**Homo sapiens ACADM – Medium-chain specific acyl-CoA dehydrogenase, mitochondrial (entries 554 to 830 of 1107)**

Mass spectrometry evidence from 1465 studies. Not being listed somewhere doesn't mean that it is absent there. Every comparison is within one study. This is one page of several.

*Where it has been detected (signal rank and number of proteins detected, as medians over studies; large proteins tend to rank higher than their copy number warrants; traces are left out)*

epidermis | no. 900 of 2600 (1 study)
coronary artery endothelial cells | no. 1100 of 3900 (4 studies, 620 to 1500)
sensorimotor cortex | no. 1000 of 3200 (1 study)
mature monocyte-derived dendritic cells | no. 1100 of 3800 (1 study)
temporal cortex | no. 1200 of 4800 (2 studies, 990 to 1500)
colon submucosa/wall | no. 970 of 3000 (1 study)
HD-MB03 cells | no. 1200 of 4300 (2 studies, 980 to 1400)
HCT-15 cells | no. 1400 of 5900 (2 studies, 1100 to 1600)
brain microvascular endothelial cells | no. 1200 of 4900 (5 studies, 1100 to 1900)
hESC-derived organoids | no. 1500 of 7200 (1 study)
iPSC-derived cardioids | no. 1200 of 4600 (1 study)
dentate gyrus | no. 1200 of 4900 (1 study)
HUVEC-CS cells | no. 1400 of 5900 (1 study)
OMM2.5 cells | no. 1000 of 3400 (1 study)
ventricular zone | no. 920 of 2600 (1 study)
skull | no. 1200 of 4200 (2 studies, 950 to 1400)
osteoblasts | no. 1500 of 7100 (1 study)
entorhinal cortex | no. 1300 of 4800 (1 study)
hippocampal graft (Homo sapiens with Mus musculus) | no. 1600 of 7600 (1 study)
ovarian carcinoma | no. 1200 of 4400 (1 study)
sputum | no. 920 of 2600 (1 study)
limbal epithelial stem cells | no. 1200 of 4100 (1 study)
brain | no. 1200 of 4700 (5 studies, 440 to 1600)
CuFi-5 cells | no. 1100 of 3700 (1 study)
A549-ACE2 cells (Homo sapiens with Severe acute respiratory syndrome-related coronavirus) | no. 1300 of 4800 (1 study)
keratinocytes | no. 1200 of 4100 (6 studies, 760 to 1400)
bone marrow stromal stem cells | no. 1100 of 3700 (1 study)
articular chondrocytes | no. 1600 of 7200 (1 study)
HaCaT cells | no. 1200 of 3900 (7 studies, 810 to 2300)
retina | no. 1200 of 4100 (2 studies, 960 to 1400)
liver sinusoidal endothelial cells | no. 1500 of 6800 (1 study)
differentiated SH-SY5Y cells | no. 680 of 1300 (1 study)
JSQ-3 cells | no. 1100 of 3300 (1 study)
Caki-1 cells | no. 990 of 2800 (2 studies, 840 to 1100)
iPS cells | no. 1200 of 3800 (4 studies, 990 to 1600)
NCI-H1975 cells | no. 1400 of 5500 (2 studies, 1100 to 1700)
hepatic stellate cells | no. 1500 of 6400 (1 study)
Calu-3 cells | no. 1600 of 7400 (2 studies, 1500 to 1800)
COR-L24 cells | no. 1800 of 8500 (1 study)
mature monocyte-derived dendritic cells (Homo sapiens with human herpesvirus 1) | no. 1200 of 3800 (1 study)
placenta barrier model | no. 1600 of 7000 (1 study)
endothelial cells | no. 1300 of 4300 (1 study)
T47D cells | no. 1200 of 4300 (8 studies, middle half 1100 to 1700)
gastric tumor tissue immune cells | no. 770 of 1600 (1 study)
ACHN cells | no. 1100 of 3400 (1 study)
neutrophils | no. 1100 of 3100 (4 studies, 320 to 1300)
thyroid | no. 870 of 2000 (2 studies, 590 to 1200)
SW480 and SW620 cells | no. 1200 of 3700 (1 study)
astrocytes | no. 1200 of 4000 (3 studies, 970 to 1200)
cervical squamous cell carcinoma cells | no. 1500 of 6300 (1 study)
BLM cells | no. 1700 of 7700 (1 study)
organotypic epidermis | no. 1600 of 6700 (1 study)
cerebellar cortex | no. 750 of 1500 (1 study)
mature scar | no. 730 of 1400 (1 study)
Caki-2 cells | no. 1100 of 3300 (1 study)
SK-N-BE(2) cells (Homo sapiens with Human alphaherpesvirus 3) | no. 1500 of 5600 (1 study)
HCA2 fibroblasts | no. 870 of 2000 (1 study)
NCH82 cells | no. 1000 of 2600 (1 study)
OKF6/TERT1 cells | no. 1300 of 4100 (1 study)
DLD-1 cells | no. 1300 of 4200 (8 studies, middle half 1100 to 1400)
bone marrow mesenchymal stromal cells | no. 1400 of 4800 (2 studies, 1200 to 1600)
meningioma | no. 790 of 1600 (2 studies, 710 to 870)
epithelium overlying fibroblastic foci | no. 990 of 2500 (1 study)
pelvis bone marrow | no. 1500 of 5500 (1 study)
low-density neutrophils | no. 1100 of 3200 (1 study)
hepatic progenitor cells | no. 1200 of 3400 (1 study)
HCC827 cells | no. 1300 of 4500 (2 studies, 550 to 2100)
AC16 cells (Homo sapiens with Severe acute respiratory syndrome coronavirus 2) | no. 1300 of 4400 (1 study)
OVCAR-8 cells | no. 1500 of 6000 (3 studies, 620 to 2500)
fibroblastic foci | no. 1000 of 2700 (1 study)
trigeminal ganglion | no. 960 of 2300 (1 study)
KARPAS-45 cells | no. 1200 of 3400 (1 study)
synovial fibroblasts | no. 1500 of 6000 (1 study)
urothelial cells | no. 1700 of 7500 (1 study)
fibroblasts | no. 1600 of 6800 (5 studies, 890 to 2100)
olfactory bulb | no. 1100 of 3000 (2 studies, 1000 to 1200)
lentoid bodies | no. 1900 of 8700 (1 study)
high-grade glioma | no. 1200 of 3500 (2 studies, 970 to 1400)
SW1990 cells | no. 1700 of 7000 (1 study)
HUVEC | no. 1600 of 6300 (6 studies, 1000 to 3200)
HGEK-16 gingival keratinocytes (Homo sapiens with Aggregatibacter actinomycetemcomitans) | no. 1200 of 3300 (1 study)
middle temporal gyrus | no. 1200 of 3200 (1 study)
skeletal muscle myotubes | no. 1200 of 3400 (2 studies, 790 to 1600)
oral squamous cell carcinoma | no. 1400 of 4600 (1 study)
cortical organoids | no. 1400 of 4900 (4 studies, 750 to 1700)
NUGC cells | no. 970 of 2200 (1 study)
BE(2)-C cells | no. 1500 of 5400 (2 studies, 890 to 2100)
olfactory neuroepithelial cells | no. 1100 of 2900 (1 study)
frontal cortex | no. 1300 of 3900 (4 studies, 690 to 1900)
aortic valve | no. 1300 of 3800 (1 study)
SGBS preadipocytes | no. 1000 of 2600 (1 study)
jejunal enteroids | no. 1700 of 6700 (1 study)
activated CD4+ T cells | no. 1200 of 3400 (1 study)
podocytes | no. 1100 of 2900 (1 study)
cortical neurons | no. 960 of 2200 (1 study)
urothelial cells (Homo sapiens with BK polyomavirus) | no. 1800 of 7500 (1 study)
BJ-5ta cells | no. 1700 of 6400 (1 study)
hippocampus | no. 1400 of 4200 (3 studies, 980 to 1800)
Calu-3 cells (Homo sapiens with Severe acute respiratory syndrome coronavirus 2) | no. 1800 of 7400 (3 studies, 1700 to 1800)
NLF cells | no. 1300 of 3600 (1 study)
hTERT RPE-1 cells | no. 1800 of 7100 (3 studies, 1500 to 2300)
mesangial cells | no. 1700 of 6800 (1 study)
dermal fibroblasts | no. 1500 of 5300 (10 studies, middle half 1400 to 1900)
pluripotent stem cells | no. 1600 of 5600 (1 study)
iPSC-derived cortical neurons | no. 1600 of 5500 (2 studies, 1300 to 1900)
HGEK-16 gingival keratinocytes (Homo sapiens with Aggregatibacter aphrophilus) | no. 1200 of 3300 (1 study)
monocyte-derived mature dendritic cells | no. 1300 of 3900 (1 study)
breast cell lines | no. 1000 of 2300 (1 study)
HGEK-16 gingival keratinocytes | no. 1200 of 3100 (1 study)
A549 cells (Homo sapiens with Influenza B virus) | no. 1600 of 5300 (1 study)
carotid atherosclerotic plaque | no. 1400 of 4400 (1 study)
urinary bladder | no. 1200 of 3100 (2 studies, 1000 to 1300)
RCC4 cells | no. 1700 of 6300 (1 study)
vertebra bone marrow | no. 1600 of 5400 (1 study)
kidney organoids | no. 1300 of 3800 (2 studies, 970 to 1700)
ChiPS4 cells | no. 1300 of 3900 (1 study)
meninges | no. 1100 of 2800 (2 studies, 900 to 1400)
tonsil | no. 1300 of 3600 (2 studies, 1200 to 1400)
Tig120 fibroblasts | no. 1300 of 3500 (1 study)
SU-DIPGXIII cells | no. 1100 of 2600 (1 study)
HGEK-16 gingival keratinocytes (Homo sapiens with Aggregatibacter aphrophilus with Aggregatibacter actinomycetemcomitans) | no. 1300 of 3300 (1 study)
A-498 cells | no. 1600 of 5300 (2 studies, 1400 to 1800)
monocyte-derived dendritic cells | no. 1000 of 2100 (1 study)
SiHa cells (Homo sapiens with Human papillomavirus type 16) | no. 1400 of 3900 (1 study)
NCI-H838 cells | no. 1200 of 3100 (1 study)
epidermal keratinocytes | no. 1300 of 3400 (2 studies, 880 to 1700)
OECM-1 cells | no. 1800 of 6700 (1 study)
2102Ep cells | no. 1200 of 3200 (1 study)
intervertebral disc (Homo sapiens with Mycobacterium tuberculosis) | no. 820 of 1400 (1 study)
HMEC-1 cells | no. 1300 of 3300 (1 study)
teratoma | no. 1300 of 3400 (1 study)
dermal lymphatic endothelial cells | no. 1500 of 4600 (1 study)
spleen | no. 1300 of 3200 (1 study)
placental villi (Homo sapiens with Zika virus) | no. 1300 of 3200 (1 study)
MCF7 and T47D cells | no. 1900 of 7400 (1 study)
NB1 cells | no. 2000 of 8300 (2 studies, 1400 to 2700)
trophectoderm stem cells | no. 1200 of 3000 (1 study)
amniotic fluid cells | no. 1200 of 2700 (1 study)
upper respiratory tract swabs (Homo sapiens with Severe acute respiratory syndrome coronavirus 2) | no. 780 of 1200 (1 study)
H1792 cells | no. 1200 of 2900 (1 study)
N/TERT keratinocytes | no. 1600 of 4700 (1 study)
cardiac fibroblasts | no. 1300 of 3200 (2 studies, 1200 to 1400)
head and neck squamous cell carcinoma tumor | no. 2200 of 9200 (1 study)
iPSC-derived endothelial cells | no. 1900 of 6700 (1 study)
MDA-MB-436 cells | no. 930 of 1600 (1 study)
SUIT-2 cells | no. 1100 of 2300 (2 studies, 1000 to 1100)
iPSC-derived cardiomyocyte differentiation culture | no. 1500 of 4400 (1 study)
skin fibroblasts | no. 1500 of 4300 (8 studies, middle half 1200 to 1900)
A375R cells | no. 1700 of 5600 (1 study)
BT40 cells | no. 1600 of 4600 (1 study)
GAMG cells | no. 1900 of 7000 (2 studies, 1600 to 2300)
U-87 MG cells | no. 1700 of 5200 (4 studies, 1000 to 1800)
mature monocyte-derived dendritic cells (Homo sapiens with human herpesvirus 2) | no. 1400 of 3800 (1 study)
SCC13 cells | no. 1500 of 4400 (1 study)
LM3 cells | no. 1700 of 5300 (1 study)
appendix | no. 1100 of 2000 (1 study)
perirhinal cortex | no. 1700 of 4900 (1 study)
RPMI-8226 cells | no. 1700 of 4900 (3 studies, 710 to 2000)
monocyte-derived mature dendritic cells (Homo sapiens with Human alphaherpesvirus 1) | no. 1500 of 3900 (1 study)
white matter | no. 1300 of 3100 (4 studies, 690 to 1600)
placental villi | no. 1400 of 3200 (1 study)
pancreatic tumor stroma | no. 1000 of 1900 (1 study)
medulla oblongata | no. 1300 of 2900 (1 study)
Ewing sarcoma xenograft tumors (Homo sapiens with Mus musculus) | no. 1800 of 5600 (1 study)
MKL-1 cells (Homo sapiens with Merkel cell polyomavirus) | no. 1500 of 3900 (1 study)
monocyte-derived mature dendritic cells (Homo sapiens with Human alphaherpesvirus 2) | no. 1500 of 3900 (1 study)
olfactory mucosa | no. 1400 of 3300 (1 study)
pluripotent stem cell-derived neurons | no. 1600 of 4100 (1 study)
cartilage chondrocytes | no. 1400 of 3100 (1 study)
sonicate fluid | no. 1300 of 2700 (1 study)
SCC-25 cells | no. 1400 of 3300 (1 study)
HPNE cells | no. 1700 of 4900 (1 study)
trophectoderm-like cells | no. 2300 of 8600 (1 study)
PC-3 and PC-3M cells | no. 1300 of 2600 (1 study)
pancreatic cancer cell lines | no. 1500 of 3500 (1 study)
kidney tubular epithelial cells | no. 2400 of 9200 (1 study)
EBC-1 cells | no. 2100 of 7100 (1 study)
premotor cortex | no. 1500 of 3700 (1 study)
intestinal organoid monolayers (Homo sapiens with microbial community) | no. 2000 of 6300 (1 study)
carotid artery | no. 1200 of 2200 (1 study)
fibroblasts (Homo sapiens with Murine respirovirus) | no. 2100 of 7300 (1 study)
cortical plate | no. 1300 of 2600 (1 study)
C-28/I2 cells | no. 1600 of 3800 (1 study)
PeTa cells | no. 1600 of 3700 (1 study)
intervertebral disc | no. 960 of 1400 (1 study)
myotubes | no. 1300 of 2500 (3 studies, 980 to 1800)
circulating osteoprogenitor cells | no. 1400 of 2900 (1 study)
SCC61 cells | no. 1500 of 3300 (1 study)
blood | no. 1200 of 2200 (2 studies, 560 to 1900)
skull bone marrow | no. 1700 of 4300 (1 study)
MCF-7 cells | no. 1800 of 4700 (27 studies, middle half 1200 to 2300)
OE33 cells | no. 1800 of 4600 (2 studies, 1100 to 2500)
stem cell-derived islets | no. 1800 of 4700 (1 study)
3D bone model | no. 1600 of 3300 (1 study)
coronary artery smooth muscle cells | no. 1700 of 4000 (1 study)
pancreatic ductal adenocarcinoma xenograft (Homo sapiens with Mus musculus) | no. 1400 of 2800 (1 study)
bronchial epithelial cells | no. 1900 of 4600 (2 studies, 470 to 3200)
amygdala | no. 1100 of 1700 (1 study)
HCCLM3 cells | no. 2100 of 5800 (1 study)
ECRF24 cells | no. 1600 of 3300 (1 study)
H226 cells | no. 1600 of 3100 (1 study)
anus | no. 1400 of 2600 (1 study)
parietal cortex | no. 1700 of 3700 (1 study)
intestine | no. 1400 of 2400 (2 studies, 1300 to 1500)
SQ20B cells | no. 1600 of 3200 (1 study)
BJ fibroblasts | no. 1400 of 2500 (1 study)
midbrain organoids | no. 1900 of 4400 (2 studies, 1400 to 2400)
esophageal epithelium | no. 1400 of 2500 (1 study)
KGN cells | no. 1800 of 4100 (3 studies, 930 to 2000)
low-grade serous ovarian cancer cells | no. 1700 of 3400 (1 study)
motor cortex | no. 1600 of 3000 (1 study)
MKN45 cells | no. 1400 of 2400 (1 study)
WPMY-1 cells | no. 1600 of 3100 (1 study)
HPDE cells | no. 1500 of 2500 (1 study)
RPTEC/TERT1 cells | no. 1700 of 3300 (2 studies, 1500 to 1800)
H1688 cells | no. 1300 of 2200 (1 study)
Capan-2 cells | no. 1400 of 2400 (3 studies, 820 to 2800)
intrahepatic cholangiocarcinoma cell lines | no. 1500 of 2700 (1 study)
LX-2 cells | no. 2500 of 7300 (2 studies, 1200 to 3800)
epidermis of skin equivalent | no. 1800 of 3700 (1 study)
786-O cells | no. 1300 of 1900 (2 studies, 1100 to 1500)
cytotrophoblast progenitor cells | no. 1600 of 2900 (1 study)
iPSC-derived midbrain progenitor cells | no. 2500 of 6700 (1 study)
MDA-MB-435 cells | no. 1400 of 2000 (1 study)
femoral artery | no. 1900 of 3600 (1 study)
RPE1 cells | no. 1900 of 3800 (4 studies, 1300 to 2000)
paraganglioma | no. 1800 of 3500 (1 study)
JJN-3 cells | no. 2900 of 8400 (1 study)
H1975 cells | no. 1700 of 3000 (1 study)
SK-OV-3 cells | no. 2200 of 4800 (3 studies, 470 to 3000)
NCI-H1568 cells | no. 2700 of 7200 (1 study)
HFF cells infected with parasites (Toxoplasma gondii with Homo sapiens) | no. 2100 of 4000 (1 study)
dental pulp stem cells | no. 2200 of 4400 (1 study)
HPAF-II cells | no. 1700 of 2700 (3 studies, 1000 to 2000)
intracellular in epithelial cells (Pseudomonas aeruginosa with Homo sapiens) | no. 2200 of 4200 (1 study)
HBEC3-KT cells | no. 2400 of 4600 (1 study)
pericytes | no. 2800 of 6500 (1 study)
temporal lobe | no. 2100 of 3800 (1 study)
Purkinje cells | no. 2000 of 3400 (1 study)
myoblasts | no. 1900 of 2700 (2 studies, 1400 to 2300)
SKOV3-IP1 cells | no. 2900 of 6300 (1 study)
pericytes (Homo sapiens with Severe acute respiratory syndrome coronavirus 2) | no. 3000 of 6500 (1 study)
SK-HEP-1 cells | no. 2300 of 3600 (1 study)
LM2 cells | no. 3200 of 7400 (1 study)
pericytes (Homo sapiens with Human immunodeficiency virus 1 with Severe acute respiratory syndrome coronavirus 2) | no. 3100 of 6500 (1 study)
occipital cortex | no. 2300 of 3800 (1 study)
BeWo b30 cells | no. 2400 of 4000 (1 study)
ABC-1 cells | no. 2300 of 3300 (1 study)
bronchial epithelial cells (Homo sapiens with Severe acute respiratory syndrome coronavirus 2) | no. 3100 of 5400 (1 study)
A673 cells | no. 3200 of 5900 (2 studies, 2900 to 3500)
iPSC-derived myoblasts | no. 3300 of 5700 (1 study)
bronchial epithelial cells (Homo sapiens with Severe acute respiratory syndrome-related coronavirus) | no. 3300 of 5400 (1 study)
H4 cells | no. 3300 of 5100 (1 study)
Ewing sarcoma cells | no. 4200 of 7300 (1 study)
TIG-3 cells | no. 4100 of 6700 (1 study)

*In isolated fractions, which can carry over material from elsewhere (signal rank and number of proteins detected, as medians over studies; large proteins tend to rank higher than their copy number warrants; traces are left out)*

K562 cells, mitochondria | no. 46 of 3100 (1 study)
K562 cells, mitochondria soluble fraction | no. 44 of 2200 (1 study)
HEK293T cells, mitochondria | no. 85 of 2800 (3 studies, 42 to 85)
SH-SY5Y cells, mitochondria | no. 95 of 3000 (1 study)
liver, low-speed pellet | no. 110 of 3600 (1 study)
U2OS cells, mitochondrial membranes | no. 120 of 3600 (1 study)
U2OS cells, mitochondria-enriched membranes | no. 130 of 3900 (1 study)
adipocytes, mitochondria | no. 100 of 2000 (1 study)
liver, mitochondria | no. 58 of 480 (1 study)
glomerulus, cellular fraction | no. 130 of 2300 (1 study)
MOLM-13 cells, mitochondria | no. 130 of 2100 (1 study)
kidney tubulointerstitium, cellular fraction | no. 170 of 2000 (1 study)
MDA-MB-231 cells, mitochondria | no. 180 of 2100 (1 study)
skeletal muscle, mitochondria-enriched fraction | no. 130 of 1100 (1 study)
HEK293 cells, mitochondria | no. 220 of 2900 (7 studies, 46 to 540)
HAP1 cells, mitochondria | no. 220 of 2700 (1 study)
HEK293 cells, soluble fraction | no. 290 of 4300 (1 study)
liver, S9 fraction | no. 130 of 850 (1 study)
retina, lysis buffer extract | no. 310 of 4400 (1 study)
fibroblasts, mitochondria | no. 230 of 2300 (1 study)
K562 cells, lysosomal insoluble fraction | no. 290 of 3600 (1 study)
HCT116 cells, mitochondria | no. 160 of 1000 (1 study)